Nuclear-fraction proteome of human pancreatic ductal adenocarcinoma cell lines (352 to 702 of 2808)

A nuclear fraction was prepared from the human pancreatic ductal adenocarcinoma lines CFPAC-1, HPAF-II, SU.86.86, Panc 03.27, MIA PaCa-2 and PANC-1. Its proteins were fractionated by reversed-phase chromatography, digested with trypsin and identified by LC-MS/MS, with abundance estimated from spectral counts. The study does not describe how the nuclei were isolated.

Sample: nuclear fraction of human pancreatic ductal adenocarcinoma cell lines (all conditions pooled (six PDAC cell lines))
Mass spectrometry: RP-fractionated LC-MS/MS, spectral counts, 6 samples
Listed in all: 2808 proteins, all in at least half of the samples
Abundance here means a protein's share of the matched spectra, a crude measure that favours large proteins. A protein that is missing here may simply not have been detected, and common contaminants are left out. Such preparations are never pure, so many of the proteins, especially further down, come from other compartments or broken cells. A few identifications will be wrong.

352. UFL1 E3 UFM1-protein ligase 1; 540 ppm
353. NUP107 Nuclear pore complex protein Nup107; 540 ppm
354. AP2B1 AP-2 complex subunit beta; 530 ppm, found in 3 of 6
355. MYL6 Myosin light polypeptide 6; 530 ppm
356. SUN2 SUN domain-containing protein 2; 530 ppm
357. LMAN2 Vesicular integral-membrane protein VIP36; 530 ppm
358. SSRP1 FACT complex subunit SSRP1; 530 ppm
359. PSIP1 PC4 and SFRS1-interacting protein; 530 ppm
360. RRP1 Ribosomal RNA processing protein 1 homolog A; 530 ppm
361. ARF4 ADP-ribosylation factor 4; 530 ppm
362. F11R Junctional adhesion molecule A; 520 ppm
363. GPD2 Glycerol-3-phosphate dehydrogenase, mitochondrial; 520 ppm
364. ARF3 ADP-ribosylation factor 3; 520 ppm
365. SF3A1 Splicing factor 3A subunit 1; 520 ppm, found in 5 of 6
366. STIP1 Stress-induced-phosphoprotein 1; 520 ppm
367. RARS1 Arginine--tRNA ligase, cytoplasmic; 520 ppm
368. NASP Nuclear autoantigenic sperm protein; 520 ppm
369. TEX10 Testis-expressed protein 10; 520 ppm
370. CEBPZ CCAAT/enhancer-binding protein zeta; 510 ppm
371. EPHA2 Ephrin type-A receptor 2; 510 ppm
372. SMARCC2 SWI/SNF complex subunit SMARCC2; 510 ppm
373. PRMT1 Protein arginine N-methyltransferase 1; 510 ppm
374. OGDH 2-oxoglutarate dehydrogenase complex component E1; 510 ppm
375. AARS1 Alanine--tRNA ligase, cytoplasmic; 510 ppm, found in 4 of 6
376. INTS3 Integrator complex subunit 3; 510 ppm
377. YWHAE 14-3-3 protein epsilon; 510 ppm
378. MACROH2A1 Core histone macro-H2A.1; 510 ppm
379. RRP12 RRP12-like protein; 510 ppm
380. CANX Isoform of P27824, Calnexin; 500 ppm
381. CTSD Cathepsin D; 500 ppm
382. ALDH7A1 Alpha-aminoadipic semialdehyde dehydrogenase; 500 ppm, found in 5 of 6
383. P4HB Protein disulfide-isomerase; 500 ppm
384. RAB11B Ras-related protein Rab-11B; 500 ppm
385. ANPEP Aminopeptidase N; 500 ppm, found in 5 of 6
386. PYGB Glycogen phosphorylase, brain form; 490 ppm
387. LEMD2 LEM domain-containing protein 2; 490 ppm
388. ACSL5 Long-chain-fatty-acid--CoA ligase 5; 490 ppm, found in 5 of 6
389. PRDX3 Thioredoxin-dependent peroxide reductase, mitochondrial; 490 ppm
390. CS Citrate synthase, mitochondrial; 490 ppm
391. BCAP31 B-cell receptor-associated protein 31; 480 ppm
392. NONO Non-POU domain-containing octamer-binding protein; 480 ppm, found in 5 of 6
393. TOP1 DNA topoisomerase 1; 480 ppm
394. RUVBL1 RuvB-like 1; 480 ppm
395. EPRS1 Bifunctional glutamate/proline--tRNA ligase; 480 ppm
396. CHD4 Chromodomain-helicase-DNA-binding protein 4; 470 ppm
397. HNRNPA0 Heterogeneous nuclear ribonucleoprotein A0; 470 ppm
398. KHDRBS1 KH domain-containing, RNA-binding, signal transduction-associated protein 1; 470 ppm
399. EMC1 ER membrane protein complex subunit 1; 470 ppm
400. PAICS Bifunctional phosphoribosylaminoimidazole carboxylase/phosphoribosylaminoimidazole succinocarboxamide synthetase; 470 ppm
401. NUP155 Nuclear pore complex protein Nup155; 470 ppm
402. SLC25A11 Mitochondrial 2-oxoglutarate/malate carrier protein; 470 ppm
403. TACSTD2 Tumor-associated calcium signal transducer 2; 470 ppm, found in 4 of 6
404. KPNA2 Importin subunit alpha-1; 460 ppm
405. MTHFD1 C-1-tetrahydrofolate synthase, cytoplasmic; 460 ppm
406. AP2A1 AP-2 complex subunit alpha-1; 460 ppm
407. RAB14 Ras-related protein Rab-14; 460 ppm
408. SAP18 Histone deacetylase complex subunit SAP18; 460 ppm
409. MRPS31 Small ribosomal subunit protein mS31; 460 ppm
410. HSD17B4 Peroxisomal multifunctional enzyme type 2; 460 ppm
411. LMAN1 Protein ERGIC-53; 450 ppm
412. SDHA Succinate dehydrogenase [ubiquinone] flavoprotein subunit, mitochondrial; 450 ppm
413. UQCRQ Cytochrome b-c1 complex subunit 8; 450 ppm
414. INTS1 Integrator complex subunit 1; 450 ppm
415. SART3 Spliceosome associated factor 3, U4/U6 recycling protein; 450 ppm
416. SERPING1 Plasma protease C1 inhibitor; 450 ppm
417. MCM3 DNA replication licensing factor MCM3; 450 ppm
418. OAS3 2'-5'-oligoadenylate synthase 3; 450 ppm
419. IPO7 Importin-7; 450 ppm
420. PGD 6-phosphogluconate dehydrogenase, decarboxylating; 450 ppm
421. COPB2 Coatomer subunit beta'; 450 ppm
422. SCARB2 Lysosome membrane protein 2; 440 ppm
423. TUFM Elongation factor Tu, mitochondrial; 440 ppm
424. MOGS Mannosyl-oligosaccharide glucosidase; 440 ppm
425. HDAC1 Histone deacetylase 1; 440 ppm
426. FUBP1 Far upstream element-binding protein 1; 440 ppm
427. HYOU1 Hypoxia up-regulated protein 1; 440 ppm
428. ERH Enhancer of rudimentary homolog; 440 ppm
429. VDAC3 Non-selective voltage-gated ion channel VDAC3; 440 ppm
430. MRPS35 Small ribosomal subunit protein mS35; 440 ppm
431. CAPNS1 Calpain small subunit 1; 440 ppm
432. UGGT1 UDP-glucose:glycoprotein glucosyltransferase 1; 430 ppm
433. HIGD2A HIG1 domain family member 2A, mitochondrial; 430 ppm
434. TRA2B Transformer-2 protein homolog beta; 430 ppm
435. TOMM70 Mitochondrial import receptor subunit TOM70; 430 ppm
436. KPNA3 Importin subunit alpha-4; 430 ppm
437. PTCD3 Small ribosomal subunit protein mS39; 430 ppm
438. TRIM25 E3 ubiquitin/ISG15 ligase TRIM25; 430 ppm
439. NCSTN Nicastrin; 430 ppm
440. THBS1 Thrombospondin-1; 420 ppm, found in 5 of 6
441. CEACAM6 Cell adhesion molecule CEACAM6; 420 ppm, found in 4 of 6
442. RPS4X Small ribosomal subunit protein eS4, X isoform; 420 ppm
443. CD59 CD59 glycoprotein; 420 ppm
444. TMEM43 Transmembrane protein 43; 420 ppm, found in 5 of 6
445. SCCPDH Saccharopine dehydrogenase-like oxidoreductase; 420 ppm
446. TPI1 Triosephosphate isomerase; 420 ppm
447. SRRT Serrate RNA effector molecule homolog; 420 ppm
448. ATP5ME ATP synthase F(0) complex subunit e, mitochondrial; 420 ppm
449. NUP160 Nuclear pore complex protein Nup160; 420 ppm
450. NDUFA5 NADH dehydrogenase [ubiquinone] 1 alpha subcomplex subunit 5; 420 ppm
451. SF1 Splicing factor 1; 420 ppm
452. TAP2 Isoform of Q03519, Antigen peptide transporter 2; 420 ppm
453. FAM98B Protein FAM98B; 420 ppm
454. SDHD Succinate dehydrogenase [ubiquinone] cytochrome b small subunit, mitochondrial; 410 ppm
455. S100A16 Protein S100-A16; 410 ppm, found in 5 of 6
456. PGAM1 Phosphoglycerate mutase 1; 410 ppm, found in 5 of 6
457. COX20 Cytochrome c oxidase assembly protein COX20, mitochondrial; 410 ppm
458. EVPL Envoplakin; 410 ppm, found in 5 of 6
459. MTDH Protein LYRIC; 410 ppm
460. GARS1 Glycine--tRNA ligase; 410 ppm, found in 5 of 6
461. PARK7 Parkinson disease protein 7; 410 ppm
462. HMOX2 Heme oxygenase 2; 410 ppm
463. SRPRB Signal recognition particle receptor subunit beta; 410 ppm
464. CHCHD3 MICOS complex subunit MIC19; 410 ppm
465. ECHS1 Enoyl-CoA hydratase, mitochondrial; 410 ppm
466. RRBP1 Ribosome-binding protein 1; 410 ppm
467. XRN2 5'-3' exoribonuclease 2; 410 ppm, found in 5 of 6
468. HNRNPA3 Heterogeneous nuclear ribonucleoprotein A3; 400 ppm
469. NOC3L Nucleolar complex protein 3 homolog; 400 ppm
470. SSR4 Translocon-associated protein subunit delta; 400 ppm
471. HM13 Signal peptide peptidase; 400 ppm, found in 5 of 6
472. INF2 Inverted formin-2; 400 ppm
473. DDX1 ATP-dependent RNA helicase DDX1; 400 ppm
474. EEF1D Elongation factor 1-delta; 400 ppm
475. PABPC1 Polyadenylate-binding protein 1; 400 ppm
476. IFI35 Interferon-induced 35 kDa protein; 400 ppm
477. SKP1 S-phase kinase-associated protein 1; 400 ppm
478. NMES1 Normal mucosa of esophagus-specific gene 1 protein; 400 ppm
479. GADD45GIP1 Large ribosomal subunit protein mL64; 400 ppm
480. G3BP1 Ras GTPase-activating protein-binding protein 1; 400 ppm
481. SSBP1 Single-stranded DNA-binding protein, mitochondrial; 400 ppm
482. RPL23A Large ribosomal subunit protein uL23; 400 ppm
483. SART1 U4/U6.U5 tri-snRNP-associated protein 1; 390 ppm, found in 5 of 6
484. ATIC Bifunctional purine biosynthesis protein ATIC; 390 ppm, found in 5 of 6
485. ZMPSTE24 CAAX prenyl protease 1 homolog; 390 ppm, found in 5 of 6
486. PLS1 Plastin-1; 390 ppm, found in 5 of 6
487. EXOSC6 Exosome complex component MTR3; 390 ppm
488. HLA-B HLA class I histocompatibility antigen, B alpha chain; 390 ppm
489. RPS5 Small ribosomal subunit protein uS7; 390 ppm
490. CLIC1 Chloride intracellular channel protein 1; 390 ppm
491. EFTUD2 116 kDa U5 small nuclear ribonucleoprotein component; 390 ppm, found in 4 of 6
492. GANAB Neutral alpha-glucosidase AB; 390 ppm
493. EHD1 EH domain-containing protein 1; 390 ppm, found in 5 of 6
494. RPL11 Large ribosomal subunit protein uL5; 390 ppm
495. STX7 Syntaxin-7; 390 ppm
496. HSD17B11 Estradiol 17-beta-dehydrogenase 11; 390 ppm
497. ALDH1A3 Retinaldehyde dehydrogenase 3; 390 ppm, found in 5 of 6
498. HNRNPH3 Heterogeneous nuclear ribonucleoprotein H3; 390 ppm
499. ATP5PF ATP synthase peripheral stalk subunit F6, mitochondrial; 390 ppm, found in 5 of 6
500. EIF2AK2 Interferon-induced, double-stranded RNA-activated protein kinase; 380 ppm
501. DPP3 Dipeptidyl peptidase 3; 380 ppm, found in 5 of 6
502. SMPD4 Sphingomyelin phosphodiesterase 4; 380 ppm
503. OST4 Dolichyl-diphosphooligosaccharide--protein glycosyltransferase subunit 4; 380 ppm
504. EIF3E Eukaryotic translation initiation factor 3 subunit E; 380 ppm
505. RPSA Small ribosomal subunit protein uS2; 380 ppm
506. ORC3 Origin recognition complex subunit 3; 380 ppm
507. WARS1 Tryptophan--tRNA ligase, cytoplasmic; 380 ppm, found in 5 of 6
508. NCEH1 Neutral cholesterol ester hydrolase 1; 380 ppm, found in 5 of 6
509. PSAP Prosaposin; 380 ppm
510. KHSRP Far upstream element-binding protein 2; 380 ppm
511. MTCH1 Mitochondrial carrier homolog 1; 380 ppm
512. SCFD1 Sec1 family domain-containing protein 1; 380 ppm
513. NDUFS1 NADH-ubiquinone oxidoreductase 75 kDa subunit, mitochondrial; 370 ppm
514. LRRC59 Leucine-rich repeat-containing protein 59; 370 ppm, found in 5 of 6
515. SHMT2 Serine hydroxymethyltransferase, mitochondrial; 370 ppm
516. CBX3 Chromobox protein homolog 3; 370 ppm, found in 5 of 6
517. MARS1 Methionine--tRNA ligase, cytoplasmic; 370 ppm
518. DDX21 Nucleolar RNA helicase 2; 370 ppm
519. PRDX5 Peroxiredoxin-5, mitochondrial; 370 ppm
520. MYO1C Unconventional myosin-Ic; 370 ppm
521. STAG1 Cohesin subunit SA-1; 370 ppm
522. MRPL28 Large ribosomal subunit protein bL28m; 370 ppm
523. RBBP7 Histone-binding protein RBBP7; 370 ppm
524. MSN Moesin; 370 ppm, found in 5 of 6
525. IARS1 Isoleucine--tRNA ligase, cytoplasmic; 370 ppm
526. SDHB Succinate dehydrogenase [ubiquinone] iron-sulfur subunit, mitochondrial; 360 ppm
527. MTX1 Metaxin-1; 360 ppm
528. AGK Acylglycerol kinase, mitochondrial; 360 ppm
529. WDR1 WD repeat-containing protein 1; 360 ppm, found in 5 of 6
530. TMEM214 Transmembrane protein 214; 360 ppm
531. BAZ1B Tyrosine-protein kinase BAZ1B; 360 ppm
532. MCU Calcium uniporter protein, mitochondrial; 360 ppm
533. RPL18 Large ribosomal subunit protein eL18; 360 ppm
534. SNRPB Small nuclear ribonucleoprotein-associated proteins B and B'; 360 ppm
535. MLEC Malectin; 360 ppm
536. MRPL4 Large ribosomal subunit protein uL4m; 360 ppm
537. DDX18 ATP-dependent RNA helicase DDX18; 360 ppm
538. ABCD3 ATP-binding cassette sub-family D member 3; 360 ppm
539. RAVER1 Ribonucleoprotein PTB-binding 1; 350 ppm, found in 5 of 6
540. BUB3 Mitotic checkpoint protein BUB3; 350 ppm
541. MRPL15 Large ribosomal subunit protein uL15m; 350 ppm
542. EBNA1BP2 Probable rRNA-processing protein EBP2; 350 ppm
543. NDUFB9 NADH dehydrogenase [ubiquinone] 1 beta subcomplex subunit 9; 350 ppm
544. MRPS27 Small ribosomal subunit protein mS27; 350 ppm
545. DDX6 Probable ATP-dependent RNA helicase DDX6; 350 ppm
546. NCLN BOS complex subunit NCLN; 340 ppm
547. ATP5F1D ATP synthase F(1) complex subunit delta, mitochondrial; 340 ppm
548. PDIA6 Protein disulfide-isomerase A6; 340 ppm
549. EIF6 Eukaryotic translation initiation factor 6; 340 ppm
550. THOC2 THO complex subunit 2; 340 ppm
551. PDHB Pyruvate dehydrogenase E1 component subunit beta, mitochondrial; 340 ppm
552. DNAJB11 DnaJ homolog subfamily B member 11; 340 ppm, found in 5 of 6
553. VIRMA Protein virilizer homolog; 340 ppm
554. PA2G4 Proliferation-associated protein 2G4; 340 ppm
555. ACAT1 Acetyl-CoA acetyltransferase, mitochondrial; 340 ppm
556. TNPO1 Transportin-1; 340 ppm, found in 5 of 6
557. RAB6A Ras-related protein Rab-6A; 340 ppm
558. ALDH3A2 Aldehyde dehydrogenase family 3 member A2; 340 ppm
559. VRK1 Serine/threonine-protein kinase VRK1; 340 ppm
560. DPYSL2 Dihydropyrimidinase-related protein 2; 340 ppm, found in 5 of 6
561. RPS3A Small ribosomal subunit protein eS1; 340 ppm
562. FAM162A Protein FAM162A; 340 ppm
563. CYFIP1 Cytoplasmic FMR1-interacting protein 1; 340 ppm
564. HLA-A HLA class I histocompatibility antigen, A alpha chain; 340 ppm
565. CYP51A1 Lanosterol 14-alpha demethylase; 340 ppm
566. MANF Mesencephalic astrocyte-derived neurotrophic factor; 340 ppm
567. SAFB Scaffold attachment factor B1; 330 ppm
568. SNRPD2 Small nuclear ribonucleoprotein Sm D2; 330 ppm
569. MRPL44 Large ribosomal subunit protein mL44; 330 ppm
570. SMARCC1 SWI/SNF complex subunit SMARCC1; 330 ppm
571. CPT1A Carnitine O-palmitoyltransferase 1, liver isoform; 330 ppm, found in 5 of 6
572. SNRPA1 U2 small nuclear ribonucleoprotein A'; 330 ppm
573. RBM4 RNA-binding protein 4; 330 ppm
574. DDX17 Probable ATP-dependent RNA helicase DDX17; 330 ppm
575. NUDT21 Cleavage and polyadenylation specificity factor subunit 5; 330 ppm
576. RAD50 DNA repair protein RAD50; 330 ppm
577. MRPL37 Large ribosomal subunit protein mL37; 330 ppm
578. VCL Vinculin; 330 ppm
579. COPB1 Coatomer subunit beta; 330 ppm, found in 5 of 6
580. NOLC1 Nucleolar and coiled-body phosphoprotein 1; 320 ppm
581. PSMA2 Proteasome subunit alpha type-2; 320 ppm
582. RAB10 Ras-related protein Rab-10; 320 ppm
583. FDFT1 Squalene synthase; 320 ppm
584. NDUFA10 NADH dehydrogenase [ubiquinone] 1 alpha subcomplex subunit 10, mitochondrial; 320 ppm
585. AFDN Afadin; 320 ppm
586. CSTF3 Cleavage stimulation factor subunit 3; 320 ppm
587. CTNNB1 Catenin beta-1; 320 ppm
588. ANP32A Acidic leucine-rich nuclear phosphoprotein 32 family member A; 320 ppm
589. GDI2 Rab GDP dissociation inhibitor beta; 320 ppm
590. NMI N-myc-interactor; 320 ppm, found in 5 of 6
591. COX8A Cytochrome c oxidase subunit 8A, mitochondrial; 320 ppm, found in 5 of 6
592. MRPL50 Large ribosomal subunit protein mL50; 310 ppm
593. UQCRFS1 Cytochrome b-c1 complex subunit Rieske, mitochondrial; 310 ppm
594. EIF3L Eukaryotic translation initiation factor 3 subunit L; 310 ppm
595. MCM6 DNA replication licensing factor MCM6; 310 ppm
596. RAB5C Ras-related protein Rab-5C; 310 ppm
597. CPNE1 Copine-1; 310 ppm, found in 4 of 6
598. PSMD11 26S proteasome non-ATPase regulatory subunit 11; 310 ppm
599. TOMM40 Mitochondrial import receptor subunit TOM40 homolog; 310 ppm
600. OCIAD1 OCIA domain-containing protein 1; 310 ppm
601. TECR Very-long-chain enoyl-CoA reductase; 310 ppm
602. GLUD1 Glutamate dehydrogenase 1, mitochondrial; 310 ppm, found in 5 of 6
603. DDX5 Probable ATP-dependent RNA helicase DDX5; 310 ppm
604. NUP133 Nuclear pore complex protein Nup133; 310 ppm
605. MRPL47 Large ribosomal subunit protein uL29m; 310 ppm
606. RPS13 Small ribosomal subunit protein uS15; 310 ppm
607. ANXA2P2 Putative annexin A2-like protein; 310 ppm
608. TMOD3 Tropomodulin-3; 310 ppm
609. MX1 Interferon-induced GTP-binding protein Mx1; 310 ppm, found in 5 of 6
610. NIPSNAP1 Protein NipSnap homolog 1; 300 ppm
611. TXN Thioredoxin; 300 ppm
612. SRSF9 Serine/arginine-rich splicing factor 9; 300 ppm, found in 4 of 6
613. POLR2E DNA-directed RNA polymerases I, II, and III subunit RPABC1; 300 ppm
614. ATP1B3 Sodium/potassium-transporting ATPase subunit beta-3; 300 ppm
615. NUP210 Nuclear pore membrane glycoprotein 210; 300 ppm
616. CACYBP Calcyclin-binding protein; 300 ppm
617. SNAP23 Synaptosomal-associated protein 23; 300 ppm
618. XPO5 Exportin-5; 300 ppm
619. NSUN2 RNA cytosine C(5)-methyltransferase NSUN2; 300 ppm
620. RPS10 Small ribosomal subunit protein eS10; 300 ppm
621. DSTN Destrin; 300 ppm
622. STOML2 Stomatin-like protein 2, mitochondrial; 300 ppm, found in 5 of 6
623. SPINT2 Kunitz-type protease inhibitor 2; 300 ppm, found in 5 of 6
624. CD2AP CD2-associated protein; 300 ppm
625. RTRAF RNA transcription, translation and transport factor protein; 300 ppm
626. STX5 Syntaxin-5; 300 ppm
627. TNFAIP2 Tumor necrosis factor alpha-induced protein 2; 300 ppm, found in 5 of 6
628. COPA Coatomer subunit alpha; 300 ppm
629. RPL13A Large ribosomal subunit protein uL13; 300 ppm
630. IARS2 Isoleucine--tRNA ligase, mitochondrial; 290 ppm, found in 5 of 6
631. GRSF1 G-rich sequence factor 1; 290 ppm
632. DDX60 Probable ATP-dependent RNA helicase DDX60; 290 ppm, found in 5 of 6
633. LAMA5 Laminin subunit alpha-5; 290 ppm
634. B4DLN1 Mitochondrial dicarboxylate carrier; 290 ppm
635. TOP2A DNA topoisomerase 2-alpha; 290 ppm
636. COX4I1 Cytochrome c oxidase subunit 4 isoform 1, mitochondrial; 290 ppm
637. RIF1 Telomere-associated protein RIF1; 290 ppm
638. NCAPD2 Condensin complex subunit 1; 290 ppm
639. NUP50 Nuclear pore complex protein Nup50; 290 ppm
640. RRS1 Ribosome biogenesis regulatory protein homolog; 290 ppm
641. CDK5RAP3 CDK5 regulatory subunit-associated protein 3; 290 ppm
642. AFG3L2 Mitochondrial inner membrane m-AAA protease component AFG3L2; 290 ppm, found in 4 of 6
643. DNAJA2 DnaJ homolog subfamily A member 2; 290 ppm
644. H1-0 Histone H1.0; 290 ppm
645. HSD17B10 3-hydroxyacyl-CoA dehydrogenase type-2; 290 ppm
646. U2SURP U2 snRNP-associated SURP motif-containing protein; 290 ppm
647. PKP3 Plakophilin-3; 290 ppm, found in 4 of 6
648. UBE2I SUMO-conjugating enzyme UBC9; 290 ppm
649. HLA-C HLA class I histocompatibility antigen, C alpha chain; 290 ppm
650. DHCR7 7-dehydrocholesterol reductase; 290 ppm
651. NAPRT Nicotinate phosphoribosyltransferase; 290 ppm, found in 5 of 6
652. PGRMC1 Membrane-associated progesterone receptor component 1; 290 ppm
653. UBTF Nucleolar transcription factor 1; 290 ppm
654. APLP2 Amyloid beta precursor like protein 2; 280 ppm
655. H1-10 Histone H1.10; 280 ppm
656. ANXA6 Annexin A6; 280 ppm, found in 5 of 6
657. HK1 Hexokinase-1; 280 ppm, found in 5 of 6
658. HCFC1 Host cell factor 1; 280 ppm
659. DAP3 Small ribosomal subunit protein mS29; 280 ppm
660. SMARCA5 SWI/SNF-related matrix-associated actin-dependent regulator of chromatin subfamily A member 5; 280 ppm
661. MRPS6 Small ribosomal subunit protein bS6m; 280 ppm
662. SLFN5 Schlafen family member 5; 280 ppm, found in 4 of 6
663. CARS1 Cysteine--tRNA ligase, cytoplasmic; 280 ppm
664. IGF2BP3 Insulin-like growth factor 2 mRNA-binding protein 3; 280 ppm
665. LNPEP Leucyl-cystinyl aminopeptidase; 280 ppm
666. SLC25A12 Electrogenic aspartate/glutamate antiporter SLC25A12, mitochondrial; 280 ppm
667. RANGAP1 Ran GTPase-activating protein 1; 280 ppm
668. EPHX1 Epoxide hydrolase 1; 280 ppm
669. RPL7L1 Ribosomal protein uL30-like; 280 ppm
670. TIAL1 Nucleolysin TIAR; 280 ppm
671. MRPL41 Large ribosomal subunit protein mL41; 280 ppm
672. F3 Tissue factor; 280 ppm
673. UNC45A Protein unc-45 homolog A; 280 ppm
674. CPNE3 Copine-3; 280 ppm, found in 5 of 6
675. ERGIC1 Endoplasmic reticulum-Golgi intermediate compartment protein 1; 270 ppm
676. THYN1 Thymocyte nuclear protein 1; 270 ppm
677. SYNE2 Nesprin-2; 270 ppm, found in 4 of 6
678. PFKP ATP-dependent 6-phosphofructokinase, platelet type; 270 ppm
679. GART Trifunctional purine biosynthetic protein adenosine-3; 270 ppm, found in 5 of 6
680. HSPB1 Heat shock protein beta-1; 270 ppm, found in 5 of 6
681. TAGLN2 Transgelin-2; 270 ppm
682. DDX47 Probable ATP-dependent RNA helicase DDX47; 270 ppm, found in 5 of 6
683. CSTF2 Cleavage stimulation factor subunit 2; 270 ppm, found in 5 of 6
684. EIF3A Eukaryotic translation initiation factor 3 subunit A; 270 ppm
685. CCAR2 Cell cycle and apoptosis regulator protein 2; 270 ppm, found in 5 of 6
686. G6PD Glucose-6-phosphate 1-dehydrogenase; 270 ppm, found in 5 of 6
687. SEC61A1 Protein transport protein Sec61 subunit alpha isoform 1; 270 ppm
688. PRDX6 Peroxiredoxin-6; 270 ppm
689. TPT1 Translationally-controlled tumor protein; 270 ppm
690. SUN1 SUN domain-containing protein 1; 270 ppm, found in 5 of 6
691. SERPINB5 Serpin B5; 270 ppm, found in 5 of 6
692. PML Protein PML; 270 ppm
693. TOR1AIP1 Torsin-1A-interacting protein 1; 270 ppm
694. ARPC2 Actin-related protein 2/3 complex subunit 2; 270 ppm
695. EIF3F Eukaryotic translation initiation factor 3 subunit F; 270 ppm
696. OXA1L Mitochondrial inner membrane protein OXA1L; 270 ppm
697. CAPZB F-actin-capping protein subunit beta; 270 ppm
698. TPM3 Tropomyosin alpha-3 chain; 270 ppm
699. MACF1 Microtubule-actin cross-linking factor 1, isoforms 1/2/3/4/5; 270 ppm
700. MRPL13 Large ribosomal subunit protein uL13m; 270 ppm
701. RPS8 Small ribosomal subunit protein eS8; 270 ppm
702. YWHAH 14-3-3 protein eta; 270 ppm